## Homo sapiens COL14A1 (Collagen alpha-1(XIV) chain) (entries 1 to 238 of 476)

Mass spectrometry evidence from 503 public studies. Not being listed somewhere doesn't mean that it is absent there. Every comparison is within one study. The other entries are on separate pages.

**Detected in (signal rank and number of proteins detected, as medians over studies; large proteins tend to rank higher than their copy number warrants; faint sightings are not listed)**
- mammary gland	no. 3 of 950 (1 study)
- decidua	no. 7 of 1900 (1 study)
- breast lobules	no. 7 of 900 (1 study)
- uterosacral ligament	no. 7 of 870 (1 study)
- iPSC-derived cardioids	no. 17 of 4600 (1 study)
- lentoid bodies	no. 32 of 8700 (1 study)
- stem cell-derived cardiomyocyte aggregates	no. 30 of 4000 (1 study)
- synovial membrane	no. 41 of 7000 (1 study)
- breast	no. 24 of 2300 (6 studies, 3 to 74)
- placental villi (Homo sapiens with Zika virus)	no. 30 of 3200 (1 study)
- pancreatic stroma	no. 25 of 2000 (1 study)
- infrarenal aorta	no. 27 of 2300 (1 study)
- placental villi	no. 33 of 3200 (1 study)
- midbrain organoids	no. 50 of 6300 (1 study)
- pancreatic neuroendocrine neoplasm	no. 60 of 7000 (1 study)
- pancreatic tumor	no. 63 of 7600 (3 studies, 17 to 65)
- peritoneum	no. 14 of 320 (1 study)
- colon submucosa/wall	no. 44 of 3000 (1 study)
- colon mucosa	no. 52 of 3700 (4 studies, 31 to 76)
- fibroblastic foci	no. 40 of 2000 (2 studies, 22 to 58)
- thoracic aorta	no. 74 of 6800 (1 study)
- thyroid gland	no. 57 of 4000 (3 studies, 26 to 90)
- outer annulus fibrosus	no. 36 of 1500 (1 study)
- umbilical artery	no. 22 of 500 (1 study)
- vestibular schwannoma	no. 24 of 530 (1 study)
- carotid atherosclerotic plaque	no. 60 of 3000 (2 studies, 17 to 100)
- bile duct	no. 59 of 2800 (2 studies, 35 to 83)
- pancreatic tumor stroma	no. 50 of 1900 (1 study)
- arterial media	no. 32 of 670 (1 study)
- mitral valve	no. 56 of 1900 (2 studies, 20 to 91)
- nasal mucosa	no. 66 of 2400 (2 studies, 53 to 78)
- kidney tubulointerstitium	no. 110 of 6800 (1 study)
- tumor	no. 110 of 6200 (1 study)
- ovarian carcinoma	no. 98 of 4400 (1 study)
- lymph	no. 24 of 250 (1 study)
- coronary artery	no. 47 of 880 (1 study)
- paraganglioma	no. 93 of 3500 (1 study)
- mature scar	no. 60 of 1400 (1 study)
- meninges	no. 84 of 2800 (2 studies, 8 to 160)
- femoral artery	no. 98 of 3600 (1 study)
- colon	no. 110 of 4300 (9 studies, middle half 76 to 230)
- annulus fibrosus	no. 17 of 100 (1 study)
- carotid artery	no. 62 of 1200 (2 studies, 25 to 99)
- lymph node perfusate	no. 70 of 1500 (1 study)
- chorionic villi	no. 63 of 1100 (2 studies, 17 to 110)
- metastatic pancreatic ductal adenocarcinoma tumor	no. 160 of 7000 (1 study)
- dermis	no. 82 of 1800 (2 studies, 52 to 110)
- iPSC-derived astrocytes	no. 160 of 6800 (3 studies, 130 to 600)
- urinary bladder	no. 110 of 3100 (2 studies, 63 to 160)
- muscle-tendon tissue	no. 110 of 3000 (1 study)
- gingiva	no. 81 of 1400 (1 study)
- spleen	no. 120 of 3200 (1 study)
- abdominal aorta	no. 55 of 600 (1 study)
- skin	no. 100 of 1900 (14 studies, middle half 64 to 220)
- prostate	no. 120 of 2500 (5 studies, 37 to 2900)
- RD cells (Homo sapiens with Enterovirus A71)	no. 120 of 2600 (1 study)
- pleura	no. 180 of 5500 (1 study)
- liver metastasis	no. 210 of 7000 (1 study)
- sural nerve	no. 76 of 920 (1 study)
- right atrium	no. 180 of 5200 (2 studies, 150 to 220)
- craniopharyngioma	no. 150 of 3600 (1 study)
- alveolar type 2 epithelial cells	no. 130 of 2600 (1 study)
- ovary	no. 130 of 2300 (1 study)
- aortic valve	no. 170 of 3800 (1 study)
- iPSC-derived skeletal muscle cells	no. 96 of 1200 (1 study)
- trigeminal ganglion	no. 140 of 2300 (1 study)
- choroid plexus organoids	no. 240 of 6300 (1 study)
- exocrine pancreas parenchyma	no. 150 of 2500 (1 study)
- breast tumor	no. 160 of 3100 (8 studies, middle half 72 to 260)
- peripheral nerve	no. 63 of 450 (1 study)
- olfactory mucosa	no. 180 of 3300 (1 study)
- articular cartilage	no. 190 of 3800 (2 studies, 88 to 300)
- sonicate fluid	no. 170 of 2700 (1 study)
- NP/inner annulus fibrosus	no. 100 of 990 (1 study)
- lymph node	no. 150 of 2000 (1 study)
- RH36 cells	no. 220 of 4300 (1 study)
- lung	no. 190 of 3100 (11 studies, middle half 100 to 360)
- left atrium	no. 260 of 5300 (1 study)
- nucleus pulposus	no. 100 of 830 (1 study)
- intracranial artery	no. 76 of 420 (1 study)
- gastric tumor stroma	no. 150 of 1500 (1 study)
- inner annulus fibrosus	no. 120 of 970 (1 study)
- jaw bone	no. 53 of 190 (1 study)
- appendix	no. 180 of 2000 (1 study)
- visceral adipose tissue	no. 190 of 2300 (3 studies, 120 to 300)
- temporal artery	no. 260 of 4200 (1 study)
- oral squamous cell carcinoma tissue	no. 170 of 1700 (1 study)
- lung fibroblasts on scaffold	no. 82 of 390 (1 study)
- mural thrombus	no. 180 of 1700 (1 study)
- lung tumor	no. 300 of 4700 (5 studies, 41 to 600)
- thyroid	no. 200 of 1900 (3 studies, 66 to 780)
- placenta	no. 180 of 1600 (3 studies, 32 to 380)
- neuroepithelial stem cells	no. 260 of 3200 (1 study)
- adrenal medulla	no. 230 of 2400 (1 study)
- kidney	no. 260 of 3200 (7 studies, 140 to 580)
- iris	no. 250 of 2800 (1 study)
- distal colon	no. 190 of 1600 (1 study)
- metastatic tumor	no. 220 of 2100 (1 study)
- kidney cortex	no. 270 of 3100 (3 studies, 71 to 640)
- colorectal tumor	no. 330 of 4000 (5 studies, 130 to 850)
- occipital artery	no. 340 of 4200 (1 study)
- proximal colon	no. 220 of 1600 (1 study)
- left atrial appendage	no. 260 of 2200 (1 study)
- ovarian tumor	no. 490 of 7300 (3 studies, 130 to 1400)
- epiretinal membrane	no. 200 of 1200 (1 study)
- synovial fibroblasts	no. 470 of 6000 (1 study)
- right atrial appendage	no. 390 of 3900 (1 study)
- medulloblastoma	no. 560 of 7700 (2 studies, 530 to 580)
- Burkitt lymphoma tumor	no. 450 of 4900 (1 study)
- anus	no. 330 of 2600 (1 study)
- skin dermal-epidermal junction	no. 200 of 920 (1 study)
- medulloblastoma tumor	no. 610 of 8300 (1 study)
- outer foreskin	no. 170 of 600 (1 study)
- inner foreskin	no. 170 of 580 (1 study)
- adrenal gland	no. 570 of 6300 (3 studies, 87 to 1500)
- melanoma tumor	no. 380 of 2700 (1 study)
- coronary artery smooth muscle cells	no. 450 of 3600 (2 studies, 370 to 530)
- skull bone marrow	no. 500 of 4300 (1 study)
- skull	no. 500 of 4200 (2 studies, 430 to 560)
- HFFF2 cells	no. 660 of 6700 (1 study)
- liver	no. 580 of 4700 (21 studies, middle half 300 to 840)
- kidney tubules	no. 610 of 5000 (1 study)
- meningioma	no. 350 of 1600 (2 studies, 230 to 470)
- tubulointerstitium	no. 320 of 1300 (1 study)
- Merkel cell carcinoma xenograft tumor (Homo sapiens with Mus musculus)	no. 920 of 11000 (1 study)
- bone marrow mesenchymal stromal cells	no. 620 of 4800 (2 studies, 550 to 700)
- melanoma	no. 780 of 7300 (3 studies, 190 to 5200)
- oral squamous cell carcinoma	no. 620 of 4600 (1 study)
- skeletal muscle	no. 450 of 2400 (9 studies, middle half 430 to 910)
- amnion	no. 430 of 2100 (1 study)
- cardiac organoids	no. 750 of 5200 (2 studies, 500 to 1000)
- 3D bone model	no. 600 of 3300 (1 study)
- U251 cells	no. 770 of 5400 (3 studies, 260 to 1700)
- cancer-associated fibroblasts	no. 860 of 6700 (2 studies, 480 to 1200)
- urine	no. 450 of 1700 (6 studies, 240 to 700)
- gastric tumor tissue immune cells	no. 440 of 1600 (1 study)
- pancreatic tumor epithelium	no. 620 of 3200 (1 study)
- terminal ileum	no. 440 of 1500 (1 study)
- seminal vesicle	no. 480 of 1800 (1 study)
- pancreatic islets	no. 940 of 6900 (1 study)
- valve interstitial cells	no. 990 of 7600 (1 study)
- left ventricle	no. 810 of 5000 (5 studies, 510 to 1500)
- teratoma	no. 670 of 3400 (1 study)
- bile	no. 520 of 2000 (2 studies, 510 to 530)
- cerebral arteries	no. 240 of 430 (1 study)
- amniotic fluid	no. 490 of 1700 (2 studies, 480 to 500)
- fibroblasts (Homo sapiens with Murine respirovirus)	no. 1000 of 7300 (1 study)
- saliva	no. 340 of 820 (3 studies, 100 to 530)
- transplanted colon organoids	no. 820 of 4700 (1 study)
- rectal cancer	no. 760 of 4000 (1 study)
- MO3.13 cells	no. 600 of 2400 (2 studies, 470 to 730)
- cytotrophoblast progenitor cells	no. 680 of 2900 (1 study)
- ascending colon	no. 610 of 2300 (1 study)
- interventricular septum	no. 960 of 5400 (1 study)
- heart	no. 770 of 3500 (4 studies, 250 to 1600)
- esophagus	no. 900 of 4600 (4 studies, 270 to 1200)
- kidney stone	no. 270 of 400 (1 study)
- inner limiting membrane	no. 340 of 670 (1 study)
- cultured adipocytes	no. 1000 of 6000 (1 study)
- pancreas	no. 800 of 3600 (6 studies, 380 to 2400)
- Tig120 fibroblasts	no. 800 of 3500 (1 study)
- head and neck squamous cell carcinoma tumor	no. 1300 of 9200 (1 study)
- tear fluid and conjunctival cells	no. 460 of 1100 (1 study)
- left ventricle myocardium	no. 610 of 1800 (2 studies, 560 to 660)
- hippocampal graft (Homo sapiens with Mus musculus)	no. 1300 of 7600 (1 study)
- vertebra	no. 1100 of 5700 (1 study)
- sputum	no. 660 of 2000 (1 study)
- blood	no. 450 of 950 (1 study)
- HFFF-TERT fibroblasts	no. 1200 of 6900 (2 studies)
- dermal interstitial fluid	no. 540 of 1300 (1 study)
- astrocytes	no. 1100 of 5600 (1 study)
- ileum	no. 910 of 3500 (1 study)
- tonsil	no. 920 of 3600 (2 studies, 550 to 1300)
- NLF cells	no. 920 of 3600 (1 study)
- heart left ventricle	no. 1300 of 6800 (2 studies)
- pelvis bone marrow	no. 1200 of 5500 (1 study)
- epithelium overlying fibroblastic foci	no. 820 of 2500 (1 study)
- pelvis	no. 1200 of 5400 (1 study)
- pheochromocytoma cells	no. 1000 of 3600 (1 study)
- surgical drain fluid	no. 700 of 1700 (1 study)
- exocrine pancreas	no. 1400 of 6700 (1 study)
- cardiac microtissue	no. 1000 of 3300 (1 study)
- intestine	no. 910 of 2400 (2 studies, 340 to 1500)
- HFFF-TERT fibroblasts (Homo sapiens with Vaccinia virus)	no. 1600 of 6900 (2 studies, 1500 to 1600)
- vertebra bone marrow	no. 1400 of 5400 (1 study)
- dental pulp	no. 560 of 870 (1 study)
- colorectal adenoma	no. 1400 of 5200 (2 studies, 660 to 2100)
- cerebrospinal fluid	no. 680 of 1200 (8 studies, middle half 450 to 830)
- RD cells	no. 1700 of 7700 (2 studies, 240 to 3200)
- premotor cortex	no. 1200 of 3700 (1 study)
- skeletal muscle myotubes	no. 1200 of 3300 (1 study)
- olfactory bulb	no. 1100 of 3000 (2 studies, 990 to 1200)
- lung alveoli	no. 840 of 1700 (1 study)
- subcutaneous adipose tissue	no. 1300 of 3900 (3 studies, 750 to 1700)
- soleus muscle	no. 1300 of 3600 (1 study)
- cerebral organoids	no. 1900 of 7500 (3 studies, 700 to 2700)
- kidney organoids	no. 1400 of 3800 (2 studies, 1200 to 1500)
- glioblastoma cells	no. 1800 of 6800 (4 studies, 1200 to 3800)
- fibroblasts	no. 1700 of 5700 (4 studies, 1000 to 2800)
- dorsolateral prefrontal cortex	no. 1200 of 2800 (1 study)
- mesenchymal stem cells	no. 1800 of 6300 (3 studies, 1300 to 4500)
- drain fluid	no. 880 of 1500 (1 study)
- HFFF-TERT fibroblasts (Homo sapiens with human cytomegalovirus)	no. 1800 of 5800 (1 study)
- fibroblasts (Homo sapiens with Human betaherpesvirus 5)	no. 1900 of 6900 (1 study)
- neutrophils	no. 1200 of 2700 (2 studies, 1100 to 1300)
- glioma stem cells	no. 1700 of 5300 (2 studies, 1300 to 2100)
- hepatic stellate cells	no. 1900 of 6400 (1 study)
- blood serum	no. 890 of 1300 (1 study)
- bone marrow stromal cells	no. 1300 of 2800 (2 studies, 500 to 2200)
- Huh7 cells (Homo sapiens with MERS coronavirus)	no. 2100 of 6900 (1 study)
- osteoblasts	no. 2100 of 7100 (1 study)
- Huh7 cells (Homo sapiens with SARS coronavirus)	no. 2100 of 6500 (1 study)
- skin fibroblasts	no. 1600 of 3700 (4 studies, 660 to 2500)
- astrocytes (Homo sapiens with Human immunodeficiency virus 1 with Severe acute respiratory syndrome coronavirus 2)	no. 2000 of 5600 (1 study)
- astrocytes (Homo sapiens with Severe acute respiratory syndrome coronavirus 2)	no. 2000 of 5600 (1 study)
- COR-L24 cells	no. 2600 of 8500 (1 study)
- Huh7 xenograft tumor (Homo sapiens with Mus musculus)	no. 1900 of 4400 (1 study)
- myocardium	no. 1500 of 2800 (1 study)
- retina	no. 1800 of 4100 (2 studies, 1300 to 2300)
- endometrium	no. 1800 of 4000 (1 study)
- colon organoids	no. 2400 of 7500 (1 study)
- colon goblet cells	no. 2300 of 6800 (1 study)
- glioblastoma stem cells	no. 1500 of 2900 (2 studies, 1500 to 1600)
- high-grade glioma	no. 1900 of 4600 (1 study)
- differentiated neurons	no. 1600 of 3200 (1 study)
- neural progenitor cells	no. 1300 of 2200 (1 study)
- white matter	no. 2100 of 5200 (2 studies)
- skeletal muscle fibers	no. 1500 of 2800 (2 studies, 900 to 2200)
- Huh7 cells	no. 2600 of 7800 (4 studies, 1700 to 4000)
- thrombus	no. 1400 of 2300 (1 study)
- iPSC-derived podocytes	no. 1700 of 3400 (1 study)
- prefrontal cortex	no. 2700 of 8500 (1 study)
- cardiac fibroblasts	no. 1500 of 2400 (1 study)
- jejunal mucosa	no. 2400 of 6400 (1 study)
- placenta barrier model	no. 2600 of 7000 (1 study)
- mesangial cells	no. 2500 of 6800 (1 study)
- pancreatic duct-like organoids	no. 2200 of 5200 (2 studies, 1200 to 3200)
- tumor interstitial fluid	no. 1500 of 2200 (1 study)